# si:ch211-240l19.8 – Novel protein, Danio rerio [Q5RI57]

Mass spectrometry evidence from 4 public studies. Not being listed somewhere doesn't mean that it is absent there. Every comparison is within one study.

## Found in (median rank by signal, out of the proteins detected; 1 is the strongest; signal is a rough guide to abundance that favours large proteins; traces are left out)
  testis — #160 of 1100 (1 study)
  gastrointestinal tract — #740 of 1700 (1 study)
  liver — #1500 of 3000 (2 studies, 150 to 2900)
  sperm — #2200 of 4700 (1 study)